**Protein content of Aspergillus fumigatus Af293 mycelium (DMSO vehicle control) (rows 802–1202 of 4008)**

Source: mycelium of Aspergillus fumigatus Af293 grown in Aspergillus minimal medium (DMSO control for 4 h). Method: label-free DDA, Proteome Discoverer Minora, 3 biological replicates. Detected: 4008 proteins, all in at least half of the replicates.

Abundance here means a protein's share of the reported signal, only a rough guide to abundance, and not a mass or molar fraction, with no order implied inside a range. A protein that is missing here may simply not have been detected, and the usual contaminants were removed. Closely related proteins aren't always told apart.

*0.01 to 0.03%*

| id | name |
| --- | --- |
| Afu1g01680 | Branched-chain amino acid aminotransferase |
| Afu1g01690 |  |
| Afu1g02190 |  |
| Afu1g02670 | ARP2/3 complex 34 kDa subunit |
| Afu1g03500 | Ortholog(s) have DNA binding, DNA topoisomerase type I activity |
| Afu1g03550 | Putative mitochondrial dihydroxy acid dehydratase |
| Afu1g04470 |  |
| Afu1g04550 |  |
| Afu1g04590 | Ortholog(s) have histone acetyltransferase activity and role in histone acetylation, regulation of transcription from RNA polymerase II promoter |
| Afu1g04610 | Ortholog(s) have nucleolus localization |
| Afu1g04720 | C-8 sterol isomerase, involved in sterol biosynthesis |
| Afu1g04890 |  |
| Afu1g04900 | Proliferating cell nuclear antigen (PCNA) |
| Afu1g04950 | Protein phosphatase 1 |
| Afu1g04990 |  |
| Afu1g05210 | G protein-coupled receptor gamma subunit |
| Afu1g05320 |  |
| Afu1g06190 | Histone H4 arginine methyltransferase |
| Afu1g06240 | Ortholog(s) have riboflavin synthase activity, role in riboflavin biosynthetic process and cytosol, nucleus localization |
| Afu1g06310 | Ortholog(s) have RSC complex, SWI/SNF complex, cytosol localization |
| Afu1g06610 | Putative NADH-quinone oxidoreductase, 23 kDa subunit |
| Afu1g06680 | Ortholog(s) have Golgi apparatus localization |
| Afu1g06820 | Protein of unknown function identified by mass spectrometry |
| Afu1g06900 | C2H2-type zinc finger transcription factor involved in calcium ion homeostasis |
| Afu1g07220 | 6-Phosphofructo-2-kinase |
| Afu1g07470 | Protein involved in autophagy |
| Afu1g07740 |  |
| Afu1g09030 | protein of unknown function |
| Afu1g09250 |  |
| Afu1g09480 |  |
| Afu1g09600 | Ortholog(s) have peptide alpha-N-acetyltransferase activity, peptide-glutamate-N-acetyltransferase activity, peptide-serine-N-acetyltransferase activity |
| Afu1g09780 | Ortholog(s) have mitochondrial membrane localization |
| Afu1g09830 |  |
| Afu1g09930 | Putative glycerol dehydrogenase |
| Afu1g10320 | Formin binding protein (FNB3), putative |
| Afu1g10440 | Ortholog(s) have nucleolus localization |
| Afu1g10670 |  |
| Afu1g10810 | Ortholog(s) have role in calcium ion transport into cytosol and cytosol, plasma membrane localization |
| Afu1g10850 | Ortholog(s) have protein tag activity |
| Afu1g10930 | Putative ammonium transporter |
| Afu1g11180 | Heat shock protein/chaperonin |
| Afu1g11540 | Ortholog of A. niger CBS 513.88 : An08g03660, A. oryzae RIB40 : AO090038000270, Aspergillus wentii : Aspwe1_0040553 and Aspergillus sydowii : Aspsy1_0025614 |
| Afu1g11550 |  |
| Afu1g11870 |  |
| Afu1g12000 |  |
| Afu1g12390 | Ortholog of S. cerevisiae SCD6 |
| Afu1g12590 | La protein homolog |
| Afu1g12650 | Putative 3-ketoacyl-CoA ketothiolase with a predicted role in fatty acid beta oxidation |
| Afu1g12940 | Putative mitogen-activated protein kinase (MAPK) with predicted roles in the osmotic and oxidative stress responses |
| Afu1g13060 | Ortholog(s) have role in circadian rhythm, hyphal growth, regulation of mRNA stability involved in response to oxidative stress and cytosol localization |
| Afu1g13100 | Putative essential gene |
| Afu1g13470 |  |
| Afu1g13900 | Ortholog(s) have role in mRNA export from nucleus and cytosol, nucleolus localization |
| Afu1g14290 | Ortholog(s) have RNA binding activity and role in mRNA splicing, via spliceosome, maturation of SSU-rRNA, nuclear-transcribed mRNA catabolic process |
| Afu1g14300 | Putative fasciclin domain family protein with a predicted role in cell adhesion |
| Afu1g14560 | Putative 1,2-alpha-mannosidase |
| Afu1g14690 | Ortholog(s) have role in cellular protein catabolic process |
| Afu1g14780 | Ortholog(s) have endoplasmic reticulum, plasma membrane localization |
| Afu1g14940 | Ortholog(s) have cell cortex, endoplasmic reticulum, nuclear envelope localization |
| Afu1g15050 | Hsp70 family chaperone |
| Afu1g15200 | Ortholog of A. nidulans FGSC A4 : AN3519, AN2646, AN0587, AN0866, AN7370 and A. fumigatus Af293 : Afu3g03790, Afu4g14040, Afu5g06900, Afu7g08575 |
| Afu1g15250 |  |
| Afu1g15860 | Has domain(s) with predicted role in intracellular protein transport, vesicle-mediated transport and clathrin adaptor complex localization |
| Afu2g01170 | 1,3-beta-glucanosyltransferase with a role in elongation of 1,3-beta-glucan chains |
| Afu2g01640 | Ortholog(s) have tryptophan-tRNA ligase activity and cytosol localization |
| Afu2g01750 | Has domain(s) with predicted aminopeptidase activity, metalloexopeptidase activity and role in cellular process, proteolysis |
| Afu2g02580 | Ortholog(s) have mitochondrion localization |
| Afu2g02950 | Has domain(s) with predicted oxidoreductase activity and role in oxidation-reduction process |
| Afu2g03120 | Putative cell wall glucanase |
| Afu2g03560 | Group III two-component sensor kinase |
| Afu2g03700 | Hydroxymethylglutaryl-CoA (HMG-CoA) reductase |
| Afu2g03870 | Putative FK506-binding protein (FKBP)-type peptidyl-prolyl cis-trans isomerase |
| Afu2g04010 | Putative trehalose-6-phosphate synthase |
| Afu2g04080 |  |
| Afu2g04460 | Ortholog(s) have cytosol, nucleus localization |
| Afu2g04670 |  |
| Afu2g04910 | Proteasome component |
| Afu2g04940 | Ortholog(s) have mRNA binding activity, role in telomere maintenance and cytoplasm, nucleus localization |
| Afu2g04980 | Putative tyrosine decarboxylase |
| Afu2g05500 | Ortholog(s) have oxidoreductase activity and mitochondrion localization |
| Afu2g05590 | Ortholog(s) have ubiquitin-specific protease activity, role in protein deubiquitination and cytosol, nucleus localization |
| Afu2g05790 | Oligosaccharyl transferase alpha subunit |
| Afu2g06040 | Putative actin cortical patch component |
| Afu2g06230 | Ortholog(s) have glutaminase activity, imidazoleglycerol-phosphate synthase activity, role in histidine biosynthetic process and cytosol, nucleus localization |
| Afu2g06330 | Putative ubiquitin C-terminal hydrolase |
| Afu2g07710 |  |
| Afu2g07720 | Has domain(s) with predicted heme binding activity |
| Afu2g08360 | Orotidine 5'-monophosphate decarboxylase |
| Afu2g08750 | Ortholog(s) have endoribonuclease activity, exodeoxyribonuclease activity, single-stranded DNA endodeoxyribonuclease activity |
| Afu2g08950 | Putative isochorismatase family hydrolase |
| Afu2g09800 | Ortholog(s) have U1 snRNP, cytosol localization |
| Afu2g09870 | Eukaryotic translation initiation factor 3 subunit G |
| Afu2g10270 | Tor kinase, involved in regulation cell wall biosynthesis and nutrient sensing |
| Afu2g10320 |  |
| Afu2g10520 | Putative urate oxidase |
| Afu2g10580 |  |
| Afu2g10920 | Enoyl-CoA hydratase/isomerase family protein |
| Afu2g11010 |  |
| Afu2g11180 | Developmental regulator |
| Afu2g11540 |  |
| Afu2g12020 | Ortholog(s) have cytosol, nucleus localization |
| Afu2g12410 | Ortholog(s) have cytoplasm localization |
| Afu2g12580 | Ortholog(s) have endoplasmic reticulum localization |
| Afu2g12900 | Ortholog(s) have urease activity, role in urea catabolic process and cytosol, nucleus localization |
| Afu2g13295 | Ortholog(s) have hercynylcysteine sulfoxide lyase activity (ergothioneine-forming), hercynylselenocysteine lyase activity (selenoneine-forming) a |
| Afu2g13430 | putative chitin synthase |
| Afu2g13440 | Putative class V chitin synthase |
| Afu2g13630 | Putative amino transferase |
| Afu2g13780 | Ortholog(s) have U2 snRNP localization |
| Afu2g14250 |  |
| Afu2g14710 | Ortholog(s) have NURS complex, nuclear body, nuclear chromatin localization |
| Afu2g15030 | Putative C-3 sterol dehydrogenase/C-4 decarboxylase |
| Afu2g15500 |  |
| Afu2g15570 |  |
| Afu2g15660 |  |
| Afu2g15770 | Ortholog(s) have glutathione transferase activity |
| Afu2g15970 | Phosphatidylethanolamine N-methyltransferase |
| Afu2g16080 | Ortholog(s) have role in mitotic sister chromatid cohesion and mating-type region heterochromatin, nuclear mitotic cohesin complex, nuclear pericentric heteroch |
| Afu2g16530 | Ortholog(s) have extracellular region localization |
| Afu2g16800 | Ortholog(s) have role in ER to Golgi vesicle-mediated transport and ER to Golgi transport vesicle, fungal-type vacuole membrane, integral componen |
| Afu2g16850 |  |
| Afu2g16920 |  |
| Afu2g17070 |  |
| Afu3g00270 | Cell wall glucanase |
| Afu3g00650 | Putative aminopeptidase Y |
| Afu3g00910 | Putative alpha(1-3) glucan synthase |
| Afu3g01330 | Class II aldolase/adducin domain protein |
| Afu3g02370 | Ortholog(s) have cytosol, nucleus localization |
| Afu3g03010 | Putative phosphate-repressible phosphate permease, phoB-regulated |
| Afu3g03020 | Putative phosphoglucomutase |
| Afu3g03280 | Putative FAD binding monooxygenase |
| Afu3g05400 | Ortholog(s) have sequence-specific DNA binding activity |
| Afu3g05420 | Ortholog(s) have mitochondrion localization |
| Afu3g05430 | Ortholog(s) have chromatin binding, mRNA binding, translation regulator activity, nucleic acid binding activity |
| Afu3g05890 |  |
| Afu3g05970 | Ortholog(s) have cytosol localization |
| Afu3g06110 | Has domain(s) with predicted enzyme regulator activity, role in regulation of protein catabolic process and proteasome complex localization |
| Afu3g06280 | Putative Rho GTPase activator |
| Afu3g06300 | Small Rho-type GTPase |
| Afu3g06550 | Has domain(s) with predicted phosphatase activity, phosphoserine phosphatase activity and role in L-serine biosynthetic process, metabolic process |
| Afu3g06590 |  |
| Afu3g06660 | Putaive NIPSNAP family protein |
| Afu3g06760 | Ribosomal protein L37 |
| Afu3g06880 | Sorting nexin |
| Afu3g07670 | Ortholog(s) have nucleus localization |
| Afu3g08020 | Ortholog(s) have phosphatidylinositol binding activity and cytosol, mitochondrion, nucleus localization |
| Afu3g08140 | Ortholog(s) have mitochondrion localization |
| Afu3g08230 | Ortholog(s) have mitochondrion, plasma membrane localization |
| Afu3g08270 | Pyruvate dehydrogenase complex component |
| Afu3g08440 | protein of unknown function |
| Afu3g08630 |  |
| Afu3g09240 | Has domain(s) with predicted catalytic activity and role in metabolic process |
| Afu3g09280 |  |
| Afu3g10000 | cAMP-dependent protein kinase regulatory subunit |
| Afu3g10460 | Putative nuclear transport factor |
| Afu3g10700 |  |
| Afu3g10740 | Putative RAB GTPase with a predicted role in regulation of endocytosis |
| Afu3g11350 |  |
| Afu3g11480 | Putative enoyl-CoA hydratase |
| Afu3g12100 | Putative trehalase phosphorylase with a predicted role in the glucose-1-phosphate pathway |
| Afu3g12400 | Putative heterotrimeric G protein alpha subunit |
| Afu3g12910 | Putative O-methyltransferase |
| Afu3g13790 | Ortholog(s) have ATPase activity, coupled to transmembrane movement of ions, phosphorylative mechanism activity |
| Afu3g13910 | Has domain(s) with predicted NADH dehydrogenase (ubiquinone) activity and mitochondrion localization |
| Afu3g14420 | Putative class III chitin synthase |
| Afu4g03240 | Putative cell wall galactomannoprotein |
| Afu4g03760 | Putative glycine dehydrogenase |
| Afu4g04550 | Putative phosphoribosyltransferase |
| Afu4g04740 | Ortholog(s) have Ran guanyl-nucleotide exchange factor activity, signal transducer activity |
| Afu4g04820 | Putative c-4 methyl sterol oxidase with a predicted role in ergosterol biosynthesis |
| Afu4g05830 | protein of unknown function |
| Afu4g05840 | Ortholog(s) have role in poly(A)+ mRNA export from nucleus and nuclear membrane, nuclear periphery, nuclear pore outer ring localization |
| Afu4g06890 | 14-alpha sterol demethylase |
| Afu4g07510 | Proteasome component |
| Afu4g07610 | Ortholog(s) have cytosol, nucleus localization |
| Afu4g08070 | Ortholog(s) have glycylpeptide N-tetradecanoyltransferase activity, role in establishment of cell polarity, replicative cell aging and cytosol localization |
| Afu4g08110 | Ortholog(s) have role in mitochondrial translation and mitochondrion localization |
| Afu4g08140 | Threonine dehydratase |
| Afu4g08500 | Ortholog(s) have DSIF complex localization |
| Afu4g08610 | Putative calcium homeostasis protein regucalcin |
| Afu4g08720 | Putative secreted phospholipase B |
| Afu4g08760 | Ortholog(s) have 3-deoxy-7-phosphoheptulonate synthase activity |
| Afu4g09220 | Ortholog of A. nidulans FGSC A4 : AN8351, AN1611, A. niger CBS 513.88 : An04g04270, A. oryzae RIB40 : AO090023000614 and Aspergillus wentii : Aspwe1_0101354 |
| Afu4g09440 | Putative P-type ATPase sodium transporter |
| Afu4g10280 | Putative histidine-containing phosphotransfer intermediate protein |
| Afu4g10470 | Putative sphingosine-1-phosphate lyase |
| Afu4g10710 |  |
| Afu4g10790 |  |
| Afu4g11070 | Putative nucleoporin |
| Afu4g11190 | Ortholog(s) have cytosol, nucleus localization |
| Afu4g11250 | Putative carbonic anhydrase |
| Afu4g11390 | Ubiquinol-cytochrome c reductase complex 17 kd protein with a predicted role in oxidative phosphorylation |
| Afu4g11530 | Putative intermembrane space AAA protease |
| Afu4g11840 | Putative glyoxylate reductase |
| Afu4g11890 | Putative serine/threonine kinase |
| Afu4g11920 | Ortholog(s) have mitochondrial intermembrane space localization |
| Afu4g11980 | Anthranilate phosphoribosyl transferase |
| Afu4g11990 |  |
| Afu4g12000 | Putative phosphatidylinositol phospholipase C |
| Afu4g12600 | phosphoribosylaminoimidazole carboxylase |
| Afu4g12810 | Ortholog(s) have structural constituent of ribosome activity, role in mitochondrial translation and mitochondrial large ribosomal subunit localization |
| Afu4g12830 |  |
| Afu4g12840 |  |
| Afu4g13190 | Ortholog(s) have role in ER to Golgi vesicle-mediated transport and ER to Golgi transport vesicle, endoplasmic reticulum, plasma membrane localization |
| Afu4g13460 | Ortholog(s) have DNA translocase activity, chromatin binding, single-stranded DNA binding activity |
| Afu4g14040 | Ortholog of A. nidulans FGSC A4 : AN3519, AN2646, AN0587, AN0866, AN7370 and A. fumigatus Af293 : Afu1g15200, Afu3g03790, Afu5g06900, Afu7g08575 |
| Afu5g00810 | Ortholog of Neosartorya fischeri NRRL 181 : NFIA_041360, Aspergillus fumigatus A1163 : AFUB_049270 and Aspergillus clavatus NRRL 1 : ACLA_004420 |
| Afu5g01030 | Putative glyceraldehyde 3-phosphate dehydrogenase |
| Afu5g01770 |  |
| Afu5g01870 |  |
| Afu5g01950 | Ortholog(s) have chromatin binding activity |
| Afu5g02030 | Has domain(s) with predicted mRNA binding activity, role in mRNA polyadenylation and mRNA cleavage factor complex localization |
| Afu5g02080 | NADH-ubiquinone oxidoreductase with a role in oxidative phosphorylation |
| Afu5g02090 | Ortholog(s) have cytosol, nucleus localization |
| Afu5g02160 | Ortholog(s) have nucleolus localization |
| Afu5g02230 | Putative actin interacting protein |
| Afu5g02410 | Putative DEAD/DEAH box helicase |
| Afu5g02520 |  |
| Afu5g03120 | Ortholog(s) have 5'-3' exoribonuclease activity, magnesium ion binding activity, role in RNA phosphodiester bond hydrolysis, exonucleolytic and cytoplas |
| Afu5g03350 | Ortholog(s) have NAD+ synthase (glutamine-hydrolyzing) activity, glutaminase activity, role in NAD biosynthetic process and cytosol, nucleus localization |
| Afu5g03480 | Ortholog(s) have methylenetetrahydrofolate reductase (NAD(P)H) activity and role in methionine biosynthetic process, one-carbon metabolic process |
| Afu5g03570 | Ortholog(s) have structural constituent of ribosome activity and mitochondrial large ribosomal subunit, nucleolus localization |
| Afu5g03610 | Ortholog(s) have protein phosphatase type 1 regulator activity, ubiquitin binding activity |
| Afu5g03680 | Ortholog(s) have SAGA complex, cytosol, transcription factor TFIID complex localization |
| Afu5g03990 | Vacuolar aspartyl aminopeptidase |
| Afu5g04240 | Ortholog(s) have mRNA binding, protein domain specific binding, transcription regulatory region RNA binding activity |
| Afu5g05820 | Ortholog(s) have homoserine kinase activity, role in homoserine metabolic process, threonine biosynthetic process and cytoplasm localization |
| Afu5g05950 |  |
| Afu5g06040 |  |
| Afu5g06060 | Putative sulfur metabolism regulator |
| Afu5g06160 | Ortholog(s) have cytosol, nucleus localization |
| Afu5g06700 | Ortholog(s) have role in dephosphorylation |
| Afu5g06780 | Putative carbamoyl-phosphate synthase |
| Afu5g07150 |  |
| Afu5g07340 | Ortholog(s) have cytosol, nucleus localization |
| Afu5g07410 | Has domain(s) with predicted catalytic activity and role in metabolic process |
| Afu5g07970 |  |
| Afu5g08370 | Ortholog(s) have role in proteasome-mediated ubiquitin-dependent protein catabolic process and cytoplasm, nucleus localization |
| Afu5g08890 | Putative homoaconitase |
| Afu5g09270 | Ortholog(s) have endoplasmic reticulum localization |
| Afu5g09500 | Ortholog(s) have mitochondrial ribosome localization |
| Afu5g09510 | Ortholog(s) have endoplasmic reticulum localization |
| Afu5g09640 | Ortholog(s) have role in negative regulation of o-orsellinic acid biosynthetic process |
| Afu5g09660 | Ortholog(s) have role in endosomal transport, vacuole fusion, non-autophagic, vesicle-mediated transport and AP-1 adaptor complex, cell division site, |
| Afu5g09670 | RNase III domain-containing protein |
| Afu5g09680 | Succinate dehydrogenase cytochrome b560 subunit |
| Afu5g09750 | Purine transporter |
| Afu5g09850 | Ortholog(s) have cytosol, nuclear envelope localization |
| Afu5g10680 | Putative phosphomevalonate kinase |
| Afu5g10770 | Ortholog(s) have cytoplasmic mRNA processing body, cytosol localization |
| Afu5g10920 | Ortholog(s) have Golgi apparatus localization |
| Afu5g11540 | Ortholog(s) have mitochondrial ribosome localization |
| Afu5g11620 | Ortholog(s) have ATP-dependent RNA helicase activity, mRNA binding activity |
| Afu5g11760 | Ortholog(s) have cytoplasm localization |
| Afu5g11820 | Ortholog(s) have cytosol, nucleus localization |
| Afu5g11970 | Protein kinase C, involved in cell wall integrity pathway |
| Afu5g12130 | Rab small monomeric GTPase |
| Afu5g12190 | Ortholog(s) have DNA translocase activity, TBP-class protein binding, transcription factor activity, core RNA polymerase II binding activity |
| Afu5g12210 | G protein-coupled receptor beta subunit |
| Afu5g12800 | Ortholog(s) have structural constituent of ribosome activity and mitochondrial large ribosomal subunit localization |
| Afu5g12840 | Putative hydroxyacylglutathione hydrolase |
| Afu5g13000 | Ortholog(s) have phosphatidylinositol transporter activity |
| Afu5g13130 | Putative chorismate mutase |
| Afu5g13180 | Putative agmatinase, phoB-regulated |
| Afu5g13600 | Ortholog(s) have cytosol, nucleus localization |
| Afu5g14770 |  |
| Afu6g01900 |  |
| Afu6g02260 | Ortholog(s) have glyoxysome, mitochondrial membrane localization |
| Afu6g02420 | Ortholog(s) have ubiquitin conjugating enzyme activity, ubiquitin-protein transferase activity and role in UV-damage excision repair, free ubiquitin c |
| Afu6g02460 | Putative glucosamine 6-phosphate N-acetyltransferase |
| Afu6g02510 | Putative chitin biosynthesis protein |
| Afu6g02520 | Eukaryotic translation initiation factor eIF-1A subunit |
| Afu6g02800 | Putative glycosylphosphatidylinositol (GPI)-anchored protein |
| Afu6g02870 | Has domain(s) with predicted cell outer membrane, integral component of membrane localization |
| Afu6g02970 | Putative UPF0041 domain protein |
| Afu6g03060 | Putative major facilitator superfamily (MFS) monosaccharide transporter |
| Afu6g03520 | Putative short-chain dehydrogenase/reductase family protein |
| Afu6g03580 | Ortholog(s) have ATP binding, ATPase activity, mRNA binding activity and role in poly(A)+ mRNA export from nucleus, ribosomal small subunit biogenesis |
| Afu6g03620 | FAD/FMN-containing isoamyl alcohol oxidase |
| Afu6g04380 | Ortholog(s) have protein kinase activity and role in ubiquinone biosynthetic process via 3,4-dihydroxy-5-polyprenylbenzoate, ubiquinone-6 biosynthetic process |
| Afu6g04560 | Ortholog(s) have structural constituent of ribosome activity, role in aerobic respiration and mitochondrial small ribosomal subunit localization |
| Afu6g04620 | Putative NADH-ubiquinone oxidoreductase B14 subunit |
| Afu6g04800 | Ortholog(s) have role in cellular response to drug, response to purine-containing compound and cytoplasm, nucleus localization |
| Afu6g05130 | Ortholog(s) have cytosol, mitotic spindle, nucleus localization |
| Afu6g05320 | Ortholog(s) have inosine nucleosidase activity, nicotinamide riboside hydrolase activity, purine-nucleoside phosphorylase activity |
| Afu6g06460 | Has domain(s) with predicted catalytic activity and role in metabolic process |
| Afu6g06500 | Actin-related protein 2/3 complex subunit 1A |
| Afu6g06580 | Ortholog(s) have phosphomannomutase activity, role in establishment or maintenance of cell polarity, protein targeting to ER and cytosol, nucleus localization |
| Afu6g06800 | Putative peptidase |
| Afu6g06840 | Transcript up-regulated in conidia exposed to neutrophils |
| Afu6g06870 | Ortholog(s) have ATP binding, magnesium ion binding, protein serine/threonine kinase activity, protein tyrosine kinase activity |
| Afu6g06890 | Ortholog(s) have structural constituent of ribosome activity and mitochondrial large ribosomal subunit, mitochondrial membrane localization |
| Afu6g07620 | GDP-mannose pyrophosphorylase A |
| Afu6g07670 | Cytochrome c oxidase assembly protein with a predicted role in oxidative phosphorylation |
| Afu6g07720 | Putative phosphoenolpyruvate carboxykinase |
| Afu6g07740 | Putative peroxisome biogenesis factor |
| Afu6g07910 | PH domain protein |
| Afu6g07980 | Cyclin-dependent serine/threonine kinase, putative |
| Afu6g08300 | Ortholog(s) have role in regulation of circadian rhythm |
| Afu6g08530 | Ortholog(s) have role in attachment of telomere to nuclear envelope, maintenance of rDNA, mitotic sister chromatid segregation, nuclear envelope organization |
| Afu6g08580 | Putative FK506-binding protein (FKBP)-type peptidyl-prolyl cis-trans isomerase |
| Afu6g08630 | Ortholog(s) have mitochondrial membrane localization |
| Afu6g08660 | Ortholog of A. nidulans AN3906 |
| Afu6g08850 | Ubiquinone biosynthesis methlytransferase |
| Afu6g08880 | Ortholog(s) have cytosol, nucleus localization |
| Afu6g08960 | Putative proteasome component |
| Afu6g10440 | Transcript up-regulated in conidia exposed to neutrophils |
| Afu6g10470 | Putative zinc finger protein |
| Afu6g10760 | Ortholog(s) have cytosol, nucleus localization |
| Afu6g10830 | Ortholog(s) have protein serine/threonine phosphatase activity |
| Afu6g11160 | Isopentenyl diphosphate isomerase |
| Afu6g11380 | Ortholog(s) have mitochondrion targeting sequence binding, protein channel activity |
| Afu6g11840 | Ortholog(s) have role in calcium ion import and plasma membrane localization |
| Afu6g12220 | Has domain(s) with predicted catalytic activity and role in metabolic process |
| Afu6g12240 | Putative glycerophosphoryl diester phosphodiesterase, phoB-regulated |
| Afu6g12400 | Putative 1,3-beta-glucan synthase catalytic subunit, major subunit of glucan synthase |
| Afu6g12480 | NGG1 interacting factor |
| Afu6g12500 | Ortholog(s) have cytosol, mitochondrion, nucleus localization |
| Afu6g12550 |  |
| Afu6g12690 |  |
| Afu6g12770 |  |
| Afu6g12820 | Putative mitogen-activated protein kinase (MAPK) |
| Afu6g13120 | Ortholog(s) have mRNA binding, ribonucleoprotein complex binding activity |
| Afu6g13410 | Ortholog(s) have role in mRNA cis splicing, via spliceosome and U2 snRNP localization |
| Afu6g13420 | Ortholog(s) have polyubiquitin binding activity, role in negative regulation of protein catabolic process and cytosol, nucleus localization |
| Afu6g13670 | Ortholog(s) have role in cellular protein localization, endoplasmic reticulum tubular network maintenance, nuclear pore complex assembly |
| Afu6g14220 | Ortholog(s) have ATP-dependent microtubule motor activity, plus-end-directed, protein dimerization activity, tubulin binding activity |
| Afu6g14240 | Putative frequenin with homology to S. cerevisiae Frq1p |
| Afu7g00250 | Tubulin beta-2 subunit |
| Afu7g00350 | Putative NAD-dependent dehydrogenase |
| Afu7g02310 | Putative adenine phosphoribosyltransferase 1 |
| Afu7g02470 |  |
| Afu7g03740 | Putative 14-alpha demethylase with a predicted role in ergosterol biosynthesis |
| Afu7g03970 |  |
| Afu7g04150 |  |
| Afu7g04210 | Putative tropomyosin 1 |
| Afu7g04300 | RhoGAP and Fes/CIP4 domain protein |
| Afu7g05210 | Ortholog(s) have CTP synthase activity, role in CTP biosynthetic process, negative regulation of G0 to G1 transition, phospholipid biosyntheti |
| Afu7g05260 | Has domain(s) with predicted nucleic acid binding, nucleotide binding activity |
| Afu7g05360 |  |
| Afu7g05400 |  |
| Afu7g05510 | Ortholog(s) have DNA binding, DNA translocase activity |
| Afu7g06010 | Ortholog(s) have mitochondrion localization |
| Afu7g06020 | Ortholog(s) have cytoplasm, nuclear pore localization |
| Afu7g06140 | Putative secreted 1,4-beta-D-glucan glucanhydrolase |
| Afu8g00210 | Brevianamide F prenyltransferase |
| Afu8g00390 | Fumagillin biosynthesis methyltransferase |
| Afu8g00460 | Methionine aminopeptidase type I, putative |
| Afu8g00500 | Putative acetate-CoA ligase |
| Afu8g00580 | Glutathione S-transferase psoE |
| Afu8g02780 | Ortholog(s) have signal sequence binding activity, role in Golgi to vacuole transport, protein targeting to vacuole and Golgi apparatus localization |
| Afu8g02840 | Putative mitochondrial dynamin GTPase with a predicted role in mitochondrial fission |
| Afu8g03990 | Ortholog(s) have role in regulation of heterochromatin domain assembly and Prp19 complex, U5 snRNP, cytosol, spliceosomal complex localization |
| Afu8g04320 | Ortholog(s) have mitochondrion localization |
| Afu8g04500 | Putative protein O-mannosyltransferase |
| Afu8g04810 | Ortholog(s) have protein kinase activity |
| Afu8g05140 |  |
| Afu8g05260 | Putative nucleic acid-binding protein |
| Afu8g05330 | Putative methylenetetrahydrofolate dehydrogenase |
| Afu8g05570 |  |

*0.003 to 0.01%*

| id | protein |
| --- | --- |
| Afu1g04150 |  |
| Afu1g05560 | Ortholog(s) have GTP binding activity, role in cytoplasmic translation, filamentous growth and cytosol, nucleus, polysomal ribosome, polysome localization |
| Afu1g05770 | Secreted beta-glucosidase |
| Afu1g07250 | Ortholog(s) have role in microautophagy, polyphosphate metabolic process, protein localization, vacuolar transport, vacuole fusion, non-autophagic |
| Afu1g09770 |  |
| Afu1g11860 | Ortholog(s) have mitochondrion targeting sequence binding, protein channel activity |
| Afu1g12530 |  |
| Afu1g13590 |  |
| Afu1g15830 | Has domain(s) with predicted catalytic activity, orotidine-5'-phosphate decarboxylase activity and role in 'de novo' pyrimidine nucleobase biosynthetic process |
| Afu2g01830 | Putative ribosomal protein |
| Afu2g06140 | uracil DNA N-glycosylase, putative |
| Afu2g08970 | Ortholog(s) have cytosol localization |
| Afu2g09140 |  |
| Afu2g10170 | Protein of unknown function identified by mass spectrometry |
| Afu2g10590 | Ortholog(s) have protein disulfide isomerase activity, role in protein folding and Golgi apparatus, endoplasmic reticulum localization |
| Afu2g14080 | Ortholog(s) have role in mitotic chromosome condensation, mitotic sister chromatid cohesion, positive regulation of maintenance of mitotic sist |
| Afu2g14810 | Ortholog(s) have peptidyl-proline dioxygenase activity |
| Afu3g00130 | Ortholog of Neosartorya fischeri NRRL 181 : NFIA_000660 and Aspergillus fumigatus A1163 : AFUB_048310 |
| Afu3g13390 |  |
| Afu3g14320 | Ortholog(s) have cytosol localization |
| Afu3g14440 |  |
| Afu3g14990 | Ortholog(s) have cytoplasm localization |
| Afu4g03140 | Ortholog(s) have RNA uridylyltransferase activity, protein serine/threonine kinase activity |
| Afu4g09520 | Ortholog(s) have SNAP receptor activity, palmitoyltransferase activity |
| Afu4g10010 | Ortholog(s) have heat shock protein binding activity, role in protein folding and cytosol, nucleus localization |
| Afu4g12080 |  |
| Afu4g12250 | Ortholog(s) have 3'-5'-exoribonuclease activity, Ran GTPase binding, endoribonuclease activity, tRNA binding activity |
| Afu4g13410 | protein of unknown function |
| Afu4g14190 |  |
| Afu5g02330 | Allergen Asp f 1 |
| Afu5g03040 |  |
| Afu5g03640 | Ortholog(s) have ion channel activity, membrane insertase activity, mitochondrial ribosome binding activity |
| Afu6g02780 | Ortholog(s) have palmitoyl-(protein) hydrolase activity, role in protein deacylation and cytosol, nucleus localization |
| Afu6g02860 | Putative isocitrate lyase with a predicted role in the glyoxylate cycle |
| Afu6g03670 | Ortholog(s) have biotin synthase activity, role in biotin biosynthetic process and mitochondrion localization |
| Afu6g11270 | Ortholog(s) have cell septum, fungal-type vacuole, late endosome, plasma membrane localization |
| Afu6g12980 | Ortholog(s) have microtubule plus-end binding activity |
| Afu7g04420 | Ortholog(s) have mitochondrial ribosome localization |
| Afu8g00620 | Putative dimethylallyl tryptophan synthase |
| Afu8g04730 | Oligopeptidase family protein |
| Afu8g07210 | hydroxymethylglutaryl-CoA synthase |